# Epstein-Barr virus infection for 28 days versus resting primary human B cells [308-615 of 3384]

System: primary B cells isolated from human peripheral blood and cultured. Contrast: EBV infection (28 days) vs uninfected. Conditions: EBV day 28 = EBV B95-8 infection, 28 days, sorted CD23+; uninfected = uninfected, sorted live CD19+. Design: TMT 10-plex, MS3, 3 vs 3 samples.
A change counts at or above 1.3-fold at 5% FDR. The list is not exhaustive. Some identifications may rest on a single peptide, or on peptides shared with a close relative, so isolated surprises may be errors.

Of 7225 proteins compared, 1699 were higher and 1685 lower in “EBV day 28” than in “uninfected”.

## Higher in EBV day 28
symbol,accession,fold change,same direction in,q
PCLAF,Q15004,7.2-fold,3/3,0.0007
MYH3,P11055,7.2-fold,3/3,0.01
SPATS2,Q86XZ4,7.1-fold,3/3,0.0005
POGLUT2,Q6UW63,7.1-fold,3/3,0.0008
PHGDH,O43175,7-fold,3/3,0.003
IGF2BP3,O00425,7-fold,3/3,0.0008
FKBP9,O95302,6.9-fold,3/3,0.001
CHDH,Q8NE62,6.9-fold,2/2,0.003
NDC80,O14777,6.9-fold,3/3,0.0009
KIF14,Q15058,6.9-fold,3/3,0.03
P2RY11,Q96G91,6.8-fold,2/2,0.03
SLC1A5,Q15758,6.7-fold,3/3,0.001
RRM1,P23921,6.7-fold,3/3,0.0005
PLXNB2,O15031,6.7-fold,3/3,0.0005
CDK1,P06493,6.7-fold,3/3,0.001
IL4I1,Q96RQ9,6.7-fold,3/3,0.001
GDA,Q9Y2T3,6.7-fold,2/2,0.009
MTHFD2,P13995,6.7-fold,3/3,0.0008
TOX2,Q96NM4,6.7-fold,2/2,0.02
DNAJC3,Q13217,6.6-fold,3/3,0.0005
MGST2,Q99735,6.6-fold,2/2,0.008
FILIP1L,Q4L180,6.6-fold,3/3,0.005
SHCBP1,Q8NEM2,6.6-fold,3/3,0.006
CENPI,Q92674,6.5-fold,3/3,0.003
SERPINB10,P48595,6.5-fold,2/2,0.006
CGREF1,Q99674,6.5-fold,2/2,0.006
CIT,O14578,6.4-fold,3/3,0.0008
SMC2,O95347,6.4-fold,3/3,0.0008
ADAM9,Q13443,6.4-fold,3/3,0.003
BCAR1,P56945,6.3-fold,3/3,0.004
KIF22,Q14807,6.3-fold,3/3,0.001
POLR3G,O15318,6.3-fold,3/3,0.009
TXNDC11,Q6PKC3,6.3-fold,3/3,0.009
CENPM,Q9NSP4,6.3-fold,3/3,0.003
CENPN,Q96H22,6.3-fold,2/2,0.008
BCL2L12,Q9HB09,6.3-fold,2/2,0.006
SERPINH1,P50454,6.2-fold,3/3,0.002
PIK3R6,Q5UE93,6.2-fold,2/2,0.01
CD300A,Q9UGN4,6.2-fold,3/3,0.002
B3GNT2,Q9NY97,6.2-fold,2/2,0.005
PLA2G4A,P47712,6.2-fold,3/3,0.0009
MZB1,Q8WU39,6.2-fold,3/3,0.002
CBS,P35520,6.1-fold,2/2,0.005
ECT2,Q9H8V3,6.1-fold,2/2,0.005
WDHD1,O75717,6.1-fold,3/3,0.005
SLC1A4,P43007,6.1-fold,3/3,0.001
PSMC3IP,Q9P2W1,6.1-fold,3/3,0.002
OTUD7B,Q6GQQ9,6-fold,3/3,0.001
KIF23,Q02241,6-fold,3/3,0.0007
PAPSS2,O95340,6-fold,2/2,0.009
PXN,P49023,6-fold,3/3,0.0008
CPOX,P36551,6-fold,3/3,0.0005
KNSTRN,Q9Y448,6-fold,3/3,0.01
CDK6,Q00534,6-fold,2/2,0.008
PKMYT1,Q99640,5.9-fold,2/2,0.01
TSPAN4,O14817,5.9-fold,2/2,0.009
NUCB2,P80303,5.8-fold,3/3,0.002
RECQL4,O94761,5.8-fold,3/3,0.003
TTK,P33981,5.8-fold,3/3,0.004
NUSAP1,Q9BXS6,5.7-fold,3/3,0.0008
SKA2,Q8WVK7,5.7-fold,3/3,0.003
POMP,Q9Y244,5.7-fold,3/3,0.001
HIC1,Q14526,5.7-fold,2/2,0.03
HK2,P52789,5.7-fold,3/3,0.0008
PLOD1,Q02809,5.7-fold,3/3,0.002
MCM4,P33991,5.7-fold,3/3,0.004
IFIT3,O14879,5.6-fold,3/3,0.0005
MT1X,P80297,5.6-fold,3/3,0.001
WDR62,O43379,5.6-fold,2/2,0.02
ZWILCH,Q9H900,5.6-fold,2/2,0.006
CYP51A1,Q16850,5.6-fold,3/3,0.004
APOL2,Q9BQE5,5.5-fold,3/3,0.0004
RACGAP1,Q9H0H5,5.5-fold,3/3,0.02
SLC16A1,P53985,5.5-fold,3/3,0.005
CHI3L2,Q15782,5.5-fold,3/3,0.002
UHRF1,Q96T88,5.5-fold,3/3,0.0008
MOXD1,Q6UVY6,5.5-fold,3/3,0.04
SEC11C,Q9BY50,5.5-fold,3/3,0.004
SMC4,Q9NTJ3,5.4-fold,3/3,0.0008
FUCA2,Q9BTY2,5.4-fold,2/2,0.003
ORC6,Q9Y5N6,5.4-fold,3/3,0.003
ERO1B,Q86YB8,5.4-fold,2/2,0.005
TXNDC5,Q8NBS9,5.4-fold,3/3,0.0009
DYNLT1,P63172,5.3-fold,2/2,0.007
CHAC2,Q8WUX2,5.3-fold,2/2,0.005
SLC39A8,Q9C0K1,5.3-fold,2/2,0.01
CENPF,P49454,5.3-fold,3/3,0.001
RAD51,Q06609,5.3-fold,3/3,0.003
EPDR1,Q9UM22,5.3-fold,3/3,0.004
CEP55,Q53EZ4,5.3-fold,3/3,0.001
PSAT1,Q9Y617,5.3-fold,3/3,0.001
TBC1D4,O60343,5.3-fold,3/3,0.001
CKS2,P33552,5.2-fold,3/3,0.006
AACS,Q86V21,5.2-fold,3/3,0.0007
BIRC5,O15392,5.2-fold,2/2,0.007
MX1,P20591,5.2-fold,3/3,0.004
GOLIM4,F8W785,5.2-fold,3/3,0.0009
PTCD2,Q8WV60,5.2-fold,3/3,0.004
LIME1,Q9H400,5.1-fold,2/2,0.01
RASSF6,Q6ZTQ3,5.1-fold,2/2,0.009
NHLRC3,Q5JS37,5.1-fold,2/2,0.008
BUB1B,O60566,5.1-fold,3/3,0.007
TPX2,Q9ULW0,5.1-fold,3/3,0.003
BLVRA,P53004,5.1-fold,3/3,0.0005
CCNB1,P14635,5-fold,3/3,0.004
PDIA5,Q14554,5-fold,3/3,0.002
PSMB5,P28074,5-fold,3/3,0.001
CAMK4,Q16566,5-fold,3/3,0.002
GFPT1,Q06210,5-fold,3/3,0.0004
MELK,Q14680,5-fold,3/3,0.004
EME1,Q96AY2,5-fold,3/3,0.003
FBXO5,Q9UKT4,5-fold,3/3,0.006
CKS1B,P61024,5-fold,3/3,0.009
CENPU,Q71F23,5-fold,3/3,0.008
HMMR,O75330,5-fold,3/3,0.0009
GMPR,P36959,4.9-fold,3/3,0.004
SIL1,Q9H173,4.9-fold,3/3,0.008
SEC24D,O94855,4.9-fold,3/3,0.0005
IFIT1,P09914,4.9-fold,3/3,0.0006
EZH2,Q15910,4.8-fold,3/3,0.002
PLD1,Q13393,4.8-fold,3/3,0.002
MCM7,P33993,4.8-fold,3/3,0.0008
CIP2A,Q8TCG1,4.8-fold,3/3,0.001
NPM3,O75607,4.8-fold,3/3,0.003
FNDC3B,Q53EP0,4.7-fold,3/3,0.03
DESI1,Q6ICB0,4.7-fold,3/3,0.002
MOV10,Q9HCE1,4.7-fold,3/3,0.001
CPNE8,Q86YQ8,4.7-fold,2/2,0.01
MYBL2,P10244,4.7-fold,2/2,0.01
SH3RF1,Q7Z6J0,4.7-fold,2/2,0.008
TRIP13,Q15645,4.7-fold,3/3,0.003
RAD51AP1,Q96B01,4.7-fold,3/3,0.001
UBE2S,Q16763,4.7-fold,3/3,0.004
SRC,P12931,4.6-fold,3/3,0.0009
MTFR2,Q6P444,4.6-fold,3/3,0.006
GIMAP5,Q96F15,4.6-fold,3/3,0.01
BSPRY,Q5W0U4,4.6-fold,2/2,0.008
PYCR2,Q96C36,4.6-fold,3/3,0.0005
NUGGC,Q68CJ6,4.6-fold,2/2,0.01
FASN,P49327,4.6-fold,3/3,0.0004
CTSC,P53634,4.6-fold,2/2,0.009
GINS4,Q9BRT9,4.6-fold,2/2,0.008
BRCA1,P38398,4.5-fold,3/3,0.003
TOX,O94900,4.5-fold,2/2,0.02
CLSPN,Q9HAW4,4.5-fold,3/3,0.005
ATAD5,Q96QE3,4.5-fold,3/3,0.004
FANCI,Q9NVI1,4.5-fold,3/3,0.002
ASNS,P08243,4.5-fold,3/3,0.001
GIMAP8,Q8ND71,4.5-fold,3/3,0.001
KNL1,Q8NG31,4.5-fold,3/3,0.003
CD63,P08962,4.5-fold,3/3,0.009
ESAM,Q96AP7,4.5-fold,2/2,0.004
ATXN1,P54253,4.5-fold,3/3,0.003
IRF4,Q15306,4.5-fold,3/3,0.0005

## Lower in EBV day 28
gene,accession,fold change,same direction in,q
ARHGEF18,Q6ZSZ5,4.3-fold,3/3,0.0006
PDP1,Q9P0J1,4.3-fold,3/3,0.003
EML4,Q9HC35,4.3-fold,3/3,0.0008
HMGN3,Q15651,4.3-fold,3/3,0.0004
HMGN1,P05114,4.3-fold,3/3,0.0004
B3GLCT,Q6Y288,4.3-fold,3/3,0.02
PAXX,Q9BUH6,4.3-fold,3/3,0.0008
AFF3,P51826,4.3-fold,3/3,0.001
MOB3B,Q86TA1,4.3-fold,3/3,0.007
SH3BGRL3,Q9H299,4.3-fold,3/3,0.0009
ZNF501,Q96CX3,4.3-fold,2/2,0.01
ALPL,P05186,4.2-fold,2/2,0.01
C16orf86,Q6ZW13,4.2-fold,2/2,0.005
GNA13,Q14344,4.2-fold,3/3,0.001
ADD2,P35612,4.2-fold,3/3,0.002
TXNIP,Q9H3M7,4.2-fold,3/3,0.0008
CHMP1B,Q7LBR1,4.2-fold,3/3,0.0005
ARHGDIB,P52566,4.2-fold,3/3,0.0006
AHNAK,Q09666,4.2-fold,3/3,0.0005
HEBP2,Q9Y5Z4,4.2-fold,3/3,0.001
CYBB,P04839,4.1-fold,3/3,0.001
FAM169A,Q9Y6X4,4.1-fold,3/3,0.004
HEBP1,Q9NRV9,4.1-fold,3/3,0.006
CR1,P17927,4.1-fold,3/3,0.0006
FAM107B,Q9H098,4.1-fold,3/3,0.002
RIPOR2,Q9Y4F9,4.1-fold,3/3,0.0008
STX3,Q13277,4.1-fold,3/3,0.003
IKBKE,Q14164,4.1-fold,2/2,0.006
NFATC2,Q13469,4.1-fold,3/3,0.0006
PLEKHF2,Q9H8W4,4.1-fold,3/3,0.0008
ADK,P55263,4.1-fold,3/3,0.001
CLYBL,Q8N0X4,4-fold,3/3,0.004
H2AC21,Q8IUE6,4-fold,3/3,0.002
PRKCB,P05771,4-fold,3/3,0.0005
CFAP418,Q96NL8,4-fold,3/3,0.002
RRAGC,Q9HB90,4-fold,3/3,0.02
AIDA,Q96BJ3,4-fold,3/3,0.0008
ALDH5A1,P51649,4-fold,3/3,0.002
DOCK11,Q5JSL3,4-fold,3/3,0.0008
ITPRIP,Q8IWB1,4-fold,3/3,0.001
SYTL1,Q8IYJ3,3.9-fold,3/3,0.005
PAX5,Q02548,3.9-fold,3/3,0.0006
ZMYND11,Q15326,3.9-fold,2/2,0.02
FGR,P09769,3.9-fold,3/3,0.001
KLF3,P57682,3.9-fold,2/2,0.02
RASA3,Q14644,3.9-fold,3/3,0.002
WDR37,Q9Y2I8,3.9-fold,3/3,0.001
MPLKIP,Q8TAP9,3.9-fold,2/2,0.01
LPP,Q93052,3.8-fold,2/2,0.03
SARAF,Q96BY9,3.8-fold,3/3,0.002
TECPR1,Q7Z6L1,3.8-fold,3/3,0.002
AFF4,Q9UHB7,3.8-fold,3/3,0.001
LYN,P07948,3.8-fold,3/3,0.002
TSTD1,Q8NFU3,3.8-fold,3/3,0.0009
GALM,Q96C23,3.8-fold,3/3,0.002
STARD10,Q9Y365,3.8-fold,3/3,0.001
C19orf53,Q9UNZ5,3.7-fold,3/3,0.0006
SETD7,Q8WTS6,3.7-fold,2/2,0.02
SMUG1,Q53HV7,3.7-fold,2/2,0.01
SYK,P43405,3.7-fold,3/3,0.0007
RCSD1,Q6JBY9,3.7-fold,3/3,0.0009
CD55,P08174,3.7-fold,3/3,0.001
MYO1B,O43795,3.7-fold,3/3,0.004
LIMD2,Q9BT23,3.7-fold,3/3,0.002
ITGAX,P20702,3.7-fold,2/2,0.02
CHMP7,Q8WUX9,3.7-fold,3/3,0.006
LZTFL1,Q9NQ48,3.6-fold,3/3,0.002
ZNF512,Q96ME7,3.6-fold,3/3,0.0008
PDPR,Q8NCN5,3.6-fold,3/3,0.003
DCXR,Q7Z4W1,3.6-fold,3/3,0.0006
TTC9,Q92623,3.6-fold,3/3,0.002
EPB41L3,Q9Y2J2,3.6-fold,3/3,0.009
ALDH9A1,P49189,3.6-fold,3/3,0.0007
MORC3,Q14149,3.6-fold,3/3,0.0008
HLA-DMB,P28068,3.6-fold,3/3,0.009
JADE2,Q9NQC1,3.6-fold,3/3,0.002
POC1B,Q8TC44,3.6-fold,3/3,0.002
COQ8A,Q8NI60,3.5-fold,3/3,0.006
H2BC26,Q8N257,3.5-fold,3/3,0.002
VAMP2,P63027,3.5-fold,3/3,0.004
SNRK,Q9NRH2,3.5-fold,3/3,0.002
AGO1,Q9UL18,3.5-fold,3/3,0.0008
PCIF1,Q9H4Z3,3.4-fold,3/3,0.0006
ABRAXAS1,Q6UWZ7,3.4-fold,3/3,0.0008
LY9,Q9HBG7,3.4-fold,3/3,0.002
THAP1,Q9NVV9,3.4-fold,2/2,0.009
KLHL14,Q9P2G3,3.4-fold,2/2,0.008
ZNF331,Q9NQX6,3.4-fold,2/2,0.02
ECI1,P42126,3.4-fold,3/3,0.03
MACROH2A1,O75367,3.4-fold,3/3,0.0006
HMGB1,P09429,3.4-fold,3/3,0.0006
TPP1,O14773,3.4-fold,3/3,0.008
TMEM65,Q6PI78,3.4-fold,3/3,0.003
CUTC,Q9NTM9,3.4-fold,3/3,0.006
ING1,Q9UK53,3.4-fold,3/3,0.001
FCHO1,O14526,3.4-fold,3/3,0.0008
MDM1,Q8TC05,3.4-fold,3/3,0.0008
USP24,Q9UPU5,3.4-fold,3/3,0.0007
CRLF3,Q8IUI8,3.4-fold,3/3,0.001
CEP135,Q66GS9,3.3-fold,3/3,0.001
ARHGAP4,P98171,3.3-fold,3/3,0.0005
RP2,O75695,3.3-fold,3/3,0.003
ZNF268,Q14587,3.3-fold,3/3,0.002
TMBIM1,Q969X1,3.3-fold,2/2,0.02
ANTXR2,P58335,3.3-fold,3/3,0.006
TSPO,P30536,3.3-fold,3/3,0.009
CEP120,Q8N960,3.3-fold,3/3,0.001
BCL9L,Q86UU0,3.3-fold,3/3,0.006
FGD3,Q5JSP0,3.3-fold,3/3,0.001
DGKA,P23743,3.3-fold,3/3,0.001
CCR6,P51684,3.3-fold,3/3,0.004
S100A4,P26447,3.3-fold,3/3,0.006
PHYKPL,Q8IUZ5,3.3-fold,3/3,0.002
NOTCH2,Q04721,3.3-fold,2/2,0.01
APEX1,P27695,3.3-fold,3/3,0.0008
SP2,Q02086,3.2-fold,3/3,0.002
NIPSNAP3B,Q9BS92,3.2-fold,3/3,0.006
KYAT1,Q16773,3.2-fold,3/3,0.003
ARHGAP9,Q9BRR9,3.2-fold,3/3,0.002
H2BC18,Q5QNW6,3.2-fold,3/3,0.0006
BACH1,O14867,3.2-fold,3/3,0.004
DGUOK,Q16854,3.2-fold,3/3,0.003
PDE4B,Q07343,3.2-fold,2/2,0.007
TERF1,P54274,3.2-fold,3/3,0.002
PDK2,Q15119,3.2-fold,2/2,0.03
TMA7,Q9Y2S6,3.2-fold,3/3,0.0008
CEP57,Q86XR8,3.2-fold,3/3,0.0009
ABHD14B,Q96IU4,3.2-fold,3/3,0.002
MAZ,P56270,3.2-fold,3/3,0.001
MTMR10,Q9NXD2,3.2-fold,3/3,0.004
DNPEP,Q9ULA0,3.2-fold,3/3,0.001
EHD3,Q9NZN3,3.2-fold,3/3,0.008
CXXC5,Q7LFL8,3.2-fold,3/3,0.004
CAST,P20810,3.2-fold,3/3,0.0006
SP110,Q9HB58,3.2-fold,3/3,0.002
YWHAZ,P63104,3.2-fold,3/3,0.0007
TMLHE,Q9NVH6,3.1-fold,2/2,0.01
PLXNA1,Q9UIW2,3.1-fold,2/2,0.03
MTM1,Q13496,3.1-fold,3/3,0.001
H2AX,P16104,3.1-fold,3/3,0.0008
TAPT1,Q6NXT6,3.1-fold,3/3,0.003
IBA57,Q5T440,3.1-fold,3/3,0.004
SPART,Q8N0X7,3.1-fold,3/3,0.01
CD83,Q01151,3.1-fold,3/3,0.01
IFRD1,O00458,3.1-fold,3/3,0.009
APPL1,Q9UKG1,3.1-fold,3/3,0.0006
ABLIM1,O14639,3.1-fold,3/3,0.003
SPRY1,O43609,3.1-fold,2/2,0.02
ZSCAN26,Q16670,3.1-fold,3/3,0.002
PPP3CA,Q08209,3.1-fold,3/3,0.0007
CGGBP1,Q9UFW8,3.1-fold,3/3,0.002
PNP,P00491,3.1-fold,3/3,0.0008
BCL7A,Q4VC05,3-fold,3/3,0.002
FCHSD1,Q86WN1,3-fold,3/3,0.0009